## Protein content of a multidrug-resistant Candida auris clinical isolate grown in RPMI [1-296 of 3559]

Candida auris (now also called Candidozyma auris) is an emerging yeast pathogen notable for skin colonization and resistance to several antifungal classes. This clinical isolate resists azoles, echinocandins and amphotericin B. It carries a hotspot mutation in the Fks1 glucan synthase, which explains its echinocandin resistance. Cells grown in buffered RPMI medium were broken with glass beads, and their total protein was digested and measured by label-free mass spectrometry.

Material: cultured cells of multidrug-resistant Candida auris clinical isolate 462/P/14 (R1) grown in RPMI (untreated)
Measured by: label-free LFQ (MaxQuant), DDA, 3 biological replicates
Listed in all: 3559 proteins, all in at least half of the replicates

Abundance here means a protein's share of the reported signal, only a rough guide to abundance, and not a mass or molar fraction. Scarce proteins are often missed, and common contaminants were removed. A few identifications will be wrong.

B9J08_000434 (ADP/ATP translocase): 1.7%; B9J08_003610 (Elongation factor 1-alpha): 1.6%; B9J08_000274 (Phosphopyruvate hydratase): 1.6%; B9J08_002992 (HRXXH domain-containing protein): 1.2%; B9J08_005314 (Glucose-6-phosphate 1-epimerase): 1.2%; B9J08_000645 (Peroxiredoxin TSA1): 1.1%; B9J08_005145 (Histone H2B): 1.1%; B9J08_002855 (Plasma membrane ATPase): 0.76%; B9J08_003273 (40S ribosomal protein S18-B): 0.72%; B9J08_002772 (Elongation factor 2): 0.71%; B9J08_001870 (40S ribosomal protein S13): 0.69%; B9J08_004146 (Large ribosomal subunit protein eL14 domain-containing protein): 0.68%.
B9J08_001227 (Glyceraldehyde-3-phosphate dehydrogenase): 0.66%; B9J08_000020 (ATP synthase subunit alpha): 0.62%; B9J08_000816 (Nucleoside diphosphate kinase): 0.61%; B9J08_003756 (60S acidic ribosomal protein P2-B): 0.59%; B9J08_003919 (60S ribosomal protein L27): 0.57%; B9J08_000107 (40S ribosomal protein S20): 0.57%; B9J08_000102 (Heat shock protein SSB1): 0.55%; B9J08_001860 (Phosphoglycerate kinase): 0.55%; B9J08_003508 (ATP synthase subunit beta): 0.54%; B9J08_003953 (Ribosomal protein L19): 0.53%; RPS1 (40S ribosomal protein S1): 0.52%; B9J08_000632 (Ubiquitin-40S ribosomal protein S27a): 0.52%.
B9J08_000764 (Malate dehydrogenase): 0.51%; B9J08_000554 (60S ribosomal protein L25): 0.51%; B9J08_005458 (Guanine nucleotide-binding protein subunit beta-like protein): 0.51%; B9J08_000091 (40S ribosomal protein S19-A): 0.51%; B9J08_002350 (6-phosphogluconate dehydrogenase, decarboxylating): 0.49%; B9J08_001278 (60S ribosomal protein L16-B): 0.49%; B9J08_001974 (40S ribosomal protein S3): 0.48%; B9J08_003615 (Transketolase): 0.47%; B9J08_004574 (60S ribosomal protein L7): 0.47%; B9J08_000711 (60S acidic ribosomal protein P0): 0.47%; B9J08_001940 (Uncharacterized protein): 0.46%; B9J08_003550 (Uncharacterized protein): 0.46%.
B9J08_004999 (60S acidic ribosomal protein P2-A): 0.45%; B9J08_002770 (Isocitrate dehydrogenase): 0.45%; B9J08_003127 (60S ribosomal protein L17-B): 0.45%; B9J08_003755 (40S ribosomal protein S15): 0.44%; B9J08_000486 (Actin): 0.44%; B9J08_002921 (40S ribosomal protein S11-A): 0.44%; B9J08_004434 (60S ribosomal protein L8): 0.44%; B9J08_000090 (60S ribosomal protein L18-A): 0.42%; B9J08_003364 (Heat shock protein SSA2): 0.41%; B9J08_000955 (Ribosomal protein L24): 0.41%; B9J08_004918 (Hsp82-like protein): 0.4%; B9J08_004038 (Mitochondrial phosphate carrier protein): 0.39%.
B9J08_005336 (60S ribosomal protein L12-A): 0.39%; B9J08_000605 (40S ribosomal protein S14): 0.39%; B9J08_000064 (60S ribosomal protein L11-A): 0.38%; B9J08_001686 (40S ribosomal protein S4): 0.38%; RPS0 (40S ribosomal protein S0): 0.37%; B9J08_002367 (60S ribosomal protein L9-B): 0.37%; B9J08_004761 (40S ribosomal protein S12): 0.36%; B9J08_003107 (40S ribosomal protein S10-A): 0.36%; B9J08_001922 (Ribosomal protein): 0.35%; B9J08_002322 (14-3-3 domain-containing protein): 0.35%; B9J08_000254 (40S ribosomal protein S17-B): 0.34%; B9J08_003248 (40S ribosomal protein S16): 0.34%.
B9J08_005230 (60S ribosomal protein L20-A): 0.34%; B9J08_005138 (Mitochondrial outer membrane protein porin): 0.34%; B9J08_001851 (Ribosomal protein L15): 0.34%; B9J08_003306 (Glyceraldehyde-3-phosphate dehydrogenase): 0.33%; B9J08_003393 (60S ribosomal protein L34-B): 0.33%; B9J08_003440 (Ketol-acid reductoisomerase, mitochondrial): 0.33%; B9J08_003023 (60S ribosomal protein L3): 0.33%; B9J08_004990 (40S ribosomal protein S2): 0.32%; B9J08_000203 (40S ribosomal protein S9-A): 0.32%; B9J08_005144 (Histone H2A): 0.31%; B9J08_000604 (40S ribosomal protein S22): 0.31%; B9J08_004352 (Adenosylhomocysteinase): 0.31%.
B9J08_002277 (60S ribosomal protein L35): 0.3%; B9J08_003249 (60S ribosomal protein L13): 0.3%; B9J08_002073 (Histone H4): 0.3%; B9J08_000209 (60S acidic ribosomal protein P1-B): 0.3%; B9J08_001856 (Copper transporter): 0.3%; B9J08_001943 (Dopey_N domain-containing protein): 0.29%; B9J08_004958 (60S ribosomal protein L6): 0.29%; B9J08_002152 (Translationally-controlled tumor protein homolog): 0.29%; B9J08_002142 (Peptidyl-prolyl cis-trans isomerase): 0.29%; B9J08_005228 (Transaldolase): 0.29%; B9J08_001917 (Uncharacterized protein): 0.28%; B9J08_001753 (Uncharacterized protein): 0.28%.
B9J08_002459 (Sphingolipid long chain base-responsive protein LSP1): 0.28%; B9J08_000823 (60S ribosomal protein L44): 0.27%; B9J08_003288 (40S ribosomal protein S28-A): 0.27%; B9J08_002652 (Citrate synthase): 0.27%; B9J08_000614 (Uncharacterized protein): 0.27%; B9J08_000346 (60S ribosomal protein L28): 0.27%; B9J08_004067 (40S ribosomal protein S5): 0.26%; B9J08_002291 (Nascent polypeptide-associated complex subunit beta): 0.25%; B9J08_005239 (Fructose-bisphosphate aldolase): 0.25%; B9J08_004699 (40S ribosomal protein S25): 0.24%; B9J08_003517 (Ornithine aminotransferase): 0.24%; B9J08_003088 (Aldehyde dehydrogenase domain-containing protein): 0.24%.
B9J08_000694 (Malate dehydrogenase): 0.24%; B9J08_000996 (ATP-dependent RNA helicase eIF4A): 0.24%; B9J08_003089 (40S ribosomal protein S24): 0.24%; B9J08_003313 (60S ribosomal protein L4-A): 0.24%; B9J08_004702 (Acetyl-CoA deacylase): 0.24%; B9J08_002961 (40S ribosomal protein S8): 0.23%; B9J08_000812 (NADPH-dependent D-xylose reductase II,III): 0.23%; B9J08_005161 (Mannose-1-phosphate guanyltransferase): 0.23%; B9J08_000849 (Uncharacterized protein): 0.23%; B9J08_001090 (Thioredoxin reductase): 0.23%; B9J08_003147 (AP-2 complex subunit alpha): 0.22%; B9J08_005382 (60S ribosomal protein L32): 0.22%.
B9J08_000808 (Glucose-6-phosphate isomerase): 0.22%; B9J08_004375 (Phosphoglycerate mutase): 0.22%; B9J08_005099 (60S ribosomal protein L5): 0.22%; B9J08_001875 (Triosephosphate isomerase): 0.21%; B9J08_002315 (Reticulon-like protein): 0.21%; B9J08_000278 (THUMP domain-containing protein): 0.2%; B9J08_002718 (60S ribosomal protein L24): 0.2%; B9J08_005128 (Succinate--CoA ligase): 0.2%; B9J08_002906 (Protein translocase SEC61 complex gamma subunit, archaeal and eukaryotic): 0.19%; B9J08_002072 (Histone H3): 0.19%; B9J08_000771 (40S ribosomal protein S6): 0.19%; B9J08_002819 (Endoplasmic reticulum chaperone BiP): 0.18%.
B9J08_004431 (60S ribosomal protein L2-A): 0.18%; B9J08_000650 (Succinate--CoA ligase): 0.18%; B9J08_000727 (60S ribosomal protein L36): 0.18%; B9J08_003634 (60S ribosomal protein L31-A): 0.18%; B9J08_005259 (Ubiquitin-like protein SMT3): 0.18%; B9J08_004224 (Isocitrate dehydrogenase): 0.18%; B9J08_000543 (Thioredoxin): 0.17%; ADK1 (Adenylate kinase): 0.17%; B9J08_004737 (Acetyltransferase component of pyruvate dehydrogenase complex): 0.17%; B9J08_000058 (Pyridoxal 5-phosphate synthase (glutamine hydrolyzing)): 0.17%; B9J08_000914 (Elongation factor 1-beta): 0.17%; B9J08_000071 (Sphingolipid long chain base-responsive protein PIL1): 0.17%.
B9J08_004914 (Aconitate hydratase, mitochondrial): 0.17%; B9J08_002813 (Elongation factor 3): 0.17%; B9J08_004599 (Uncharacterized protein): 0.17%; B9J08_003365 (Acetyl-coenzyme A synthetase): 0.16%; B9J08_000082 (GTP-binding nuclear protein): 0.16%; B9J08_000461 (40S ribosomal protein S27): 0.16%; B9J08_003667 (GTP-binding protein ypt1): 0.16%; B9J08_001296 (Fatty acid synthase subunit beta): 0.16%; B9J08_002298 (Catalase): 0.16%; B9J08_005166 (AAA+ ATPase domain-containing protein): 0.16%; B9J08_003138 (ATP synthase subunit 4): 0.16%; B9J08_000498 (Pyrophosphate phospho-hydrolase): 0.16%.
B9J08_002601 (60S ribosomal protein L10): 0.16%; B9J08_002420 (Fatty acid synthase subunit alpha): 0.15%; B9J08_000136 (Large ribosomal subunit protein eL38): 0.15%; B9J08_003500 (Uncharacterized protein): 0.15%; B9J08_002276 (ADP-ribosylation factor 1): 0.15%; B9J08_005207 (Pyruvate dehydrogenase E1 component subunit beta): 0.15%; B9J08_002962 (Cysteine proteinase 1, mitochondrial): 0.15%; B9J08_002712 (Protein disulfide-isomerase): 0.15%; B9J08_004005 (ATP synthase subunit 5, mitochondrial): 0.15%; B9J08_001467 (S-adenosylmethionine synthase): 0.14%; B9J08_000384 (1,3-beta-glucanosyltransferase): 0.14%; B9J08_003665 (Adenosine kinase): 0.14%.
B9J08_003991 (Heat shock protein 60, mitochondrial): 0.14%; B9J08_004744 (Signal recognition particle subunit SRP68): 0.14%; B9J08_001928 (MSP domain-containing protein): 0.14%; B9J08_002600 (Phosphomannomutase): 0.14%; B9J08_002608 (Uncharacterized protein): 0.14%; B9J08_001169 (Glutamine amidotransferase type-1 domain-containing protein): 0.13%; B9J08_003861 (Transcription elongation factor SPT5): 0.13%; B9J08_001817 (Uncharacterized protein): 0.13%; B9J08_005319 (Nicotinamide-nucleotide adenylyltransferase): 0.13%; B9J08_003632 (Pyruvate kinase): 0.13%; B9J08_001081 (60S ribosomal protein L23-B): 0.13%; B9J08_000998 (40S ribosomal protein S21): 0.13%.
B9J08_000480 (Cell division control protein 48): 0.13%; B9J08_000976 (Dihydrolipoyl dehydrogenase): 0.13%; B9J08_000339 (Uncharacterized protein): 0.12%; B9J08_005505 (Cytochrome b-c1 complex subunit Rieske, mitochondrial): 0.12%; B9J08_003730 (Acetyl-CoA acetyltransferase IA): 0.12%; B9J08_003146 (ATP synthase subunit d, mitochondrial): 0.12%; B9J08_000178 (Oleate-induced peroxisomal protein POX18): 0.12%; B9J08_000774 (Polyadenylate-binding protein): 0.12%; B9J08_005349 (ATP synthase subunit gamma): 0.12%; B9J08_004217 (Uncharacterized protein): 0.12%; B9J08_003996 (Histone H2A): 0.11%; B9J08_001910 (Uncharacterized protein): 0.11%.
B9J08_001031 (Peptidylprolyl isomerase): 0.11%; B9J08_005225 (Serine hydroxymethyltransferase): 0.11%; B9J08_002719 (60S ribosomal protein L30): 0.11%; B9J08_002422 (Hyaluronan/mRNA-binding protein domain-containing protein): 0.11%; B9J08_000648 (Peptidyl-prolyl cis-trans isomerase): 0.11%; B9J08_003449 (Glycerol-3-phosphate dehydrogenase): 0.11%; B9J08_001018 (Biotin carboxylase): 0.11%; B9J08_005018 (Thymidylate synthase): 0.11%; B9J08_003238 (Elongation factor Tu): 0.1%; B9J08_003285 (ACB domain-containing protein): 0.1%; B9J08_000492 (Myosin-2): 0.1%; B9J08_003681 (NADH-cytochrome b5 reductase): 0.1%.
B9J08_000010 (Carnitine O-acetyltransferase, mitochondrial): 0.1%; B9J08_004583 (2-dehydropantolactone reductase): 0.1%; B9J08_004266 (ATP synthase subunit e, mitochondrial): 0.099%; B9J08_005390 (Uncharacterized protein): 0.099%; B9J08_004273 (Cytochrome c oxidase subunit 6, mitochondrial): 0.098%; B9J08_002143 (Thioredoxin domain-containing protein): 0.097%; CDR1 (Pleiotropic ABC efflux transporter of multiple drugs CDR1): 0.096%; B9J08_002345 (Alpha-NAC): 0.096%; B9J08_003889 (GTP-binding protein RHO1): 0.095%; B9J08_000185 (40S ribosomal protein S7): 0.095%; B9J08_001989 (UTP--glucose-1-phosphate uridylyltransferase): 0.095%; B9J08_003650 (Peptidyl-prolyl cis-trans isomerase): 0.094%.
B9J08_004391 (60S ribosomal protein L43): 0.094%; B9J08_002231 (Pyruvate decarboxylase): 0.094%; B9J08_003973 (Uncharacterized protein): 0.094%; B9J08_000938 (MFS domain-containing protein): 0.091%; B9J08_000692 (RanBD1 domain-containing protein): 0.09%; B9J08_004505 (Striatin domain-containing protein): 0.09%; B9J08_002566 (Phosphotransferase): 0.089%; B9J08_005253 (Ribosomal protein L37): 0.089%; B9J08_004696 (Threonine synthase): 0.088%; B9J08_001850 (5-aminoimidazole-4-carboxamide ribonucleotide formyltransferase): 0.086%; B9J08_000306 (Protein farnesyltransferase subunit beta): 0.085%; B9J08_002967 (Uncharacterized protein): 0.085%.
B9J08_004357 (Cys-Gly metallodipeptidase DUG1): 0.085%; B9J08_002970 (Multiprotein-bridging factor 1): 0.083%; B9J08_000528 (Superoxide dismutase): 0.082%; B9J08_004192 (NAD-specific glutamate dehydrogenase): 0.082%; B9J08_003785 (Pyruvate dehydrogenase E1 component subunit alpha): 0.081%; B9J08_004500 (3-hydroxy-3-methylglutaryl coenzyme A synthase): 0.081%; B9J08_003677 (40S ribosomal protein S23): 0.081%; B9J08_000507 (Succinate dehydrogenase [ubiquinone] flavoprotein subunit, mitochondrial): 0.08%; B9J08_003611 (CBS domain-containing protein): 0.08%; B9J08_000173 (Cytochrome c1, heme protein, mitochondrial): 0.08%; B9J08_002749 (Ubiquitin-conjugating enzyme E2 4): 0.08%; B9J08_004510 (Inorganic phosphate transport PHO88): 0.079%.
B9J08_000563 (CobW C-terminal domain-containing protein): 0.079%; B9J08_001311 (Actin-depolymerizing factor 1): 0.078%; B9J08_005380 (Uncharacterized protein): 0.078%; B9J08_001207 (Fumarate hydratase): 0.077%; B9J08_004072 (Uncharacterized protein): 0.077%; B9J08_002854 (PUM-HD domain-containing protein): 0.077%; B9J08_004317 (Multifunctional fusion protein): 0.077%; B9J08_002477 (Uncharacterized protein): 0.076%; B9J08_000354 (EF-hand domain-containing protein): 0.076%; B9J08_003502 (Protein transport protein Sec61 subunit beta): 0.076%; B9J08_003126 (Cytochrome b-c1 complex subunit 8): 0.076%; B9J08_002453 (Branched-chain-amino-acid aminotransferase): 0.075%.
B9J08_002078 (Aspartate carbamoyltransferase): 0.074%; B9J08_000701 (FAD-binding FR-type domain-containing protein): 0.073%; B9J08_000948 (Arf-GAP domain-containing protein): 0.073%; B9J08_001893 (H(+)-transporting two-sector ATPase): 0.073%; B9J08_003180 (Isocitrate dehydrogenase): 0.073%; B9J08_002010 (Small COPII coat GTPase SAR1): 0.073%; B9J08_005057 (Seryl-tRNA synthetase): 0.072%; B9J08_001907 (Glycolipid 2-alpha-mannosyltransferase): 0.072%; B9J08_004989 (Mitochondrial outer membrane protein OM14 C-terminal domain-containing protein): 0.072%; B9J08_002375 (Saccharopine dehydrogenase [NADP(+), L-glutamate-forming]): 0.071%; B9J08_002478 (Aspartate transaminase): 0.071%; B9J08_001382 (Inhibitor I9 domain-containing protein): 0.07%.
B9J08_002610 (Uncharacterized protein): 0.07%; B9J08_002501 (Very-long-chain 3-oxoacyl-CoA reductase): 0.07%; B9J08_003385 (ATPase inhibitor, mitochondrial): 0.07%; B9J08_001418 (glucan 1,3-beta-glucosidase): 0.069%; B9J08_002363 (Oxoglutarate dehydrogenase (succinyl-transferring)): 0.069%; B9J08_004714 (Proliferating cell nuclear antigen): 0.069%; B9J08_003005 (Cytochrome c oxidase subunit): 0.069%; B9J08_000469 (Dihydrolipoyllysine-residue succinyltransferase): 0.068%; B9J08_001420 (Nuclear segregation protein BFR1): 0.068%; B9J08_003292 (Uncharacterized protein): 0.067%; B9J08_004771 (Rab-GAP TBC domain-containing protein): 0.067%; B9J08_003442 (Glutathione peroxidase): 0.067%.
B9J08_004853 (Structural maintenance of chromosomes protein): 0.067%; B9J08_003819 (Glutathione reductase): 0.067%; B9J08_003069 (Clathrin heavy chain): 0.067%; B9J08_000382 (5-methyltetrahydropteroyltriglutamate--homocysteine S-methyltransferase): 0.067%; B9J08_003564 (Uncharacterized protein): 0.066%; B9J08_002392 (Mannose-6-phosphate isomerase): 0.065%; B9J08_004189 (Ferroxidase): 0.065%; B9J08_003394 (Uncharacterized protein): 0.065%; B9J08_005447 (Rab GDP dissociation inhibitor): 0.065%; B9J08_000055 (Homoserine dehydrogenase): 0.065%; B9J08_003205 (Saccharopine dehydrogenase): 0.064%; B9J08_004776 (Alkaline phosphatase): 0.064%.
B9J08_000587 (Profilin): 0.064%; B9J08_000460 (Aspartate aminotransferase): 0.063%; B9J08_001429 (Complex III subunit 7): 0.063%; B9J08_003512 (ATP-dependent RNA helicase SUB2): 0.063%; B9J08_000243 (GOLD domain-containing protein): 0.063%; B9J08_004499 (Tubulin alpha chain): 0.063%; B9J08_002390 (Ubiquitin-activating enzyme E1 1): 0.062%; B9J08_002185 (Phospho-2-dehydro-3-deoxyheptonate aldolase): 0.062%; B9J08_000075 (Inosine-5-monophosphate dehydrogenase): 0.062%; B9J08_003657 (Uncharacterized protein): 0.061%; B9J08_000174 (cystathionine gamma-lyase): 0.061%; B9J08_004618 (Cystathionine beta-synthase): 0.061%.
B9J08_004916 (Spermidine synthase): 0.06%; B9J08_004158 (6,7-dimethyl-8-ribityllumazine synthase): 0.06%; B9J08_001228 (Dolichyl-phosphate-mannose--protein mannosyltransferase): 0.06%; B9J08_004821 (STI1 domain-containing protein): 0.06%; B9J08_003747 (ATP synthase subunit g, mitochondrial): 0.06%; B9J08_000039 (GOLD domain-containing protein): 0.06%; B9J08_003684 (Glycerol-3-phosphate dehydrogenase): 0.06%; B9J08_001701 (Vacuolar proton pump subunit B): 0.059%.

The top of the list is dominated by the mitochondrial ADP/ATP carrier, elongation factor 1-alpha, enolase, ribosomal proteins and other glycolytic enzymes, as expected for actively growing yeast. The mitochondrial phosphate carrier and ATP synthase subunits also rank high, which fits respiring cells. Many entries carry only automated domain names because of the limited genome annotation.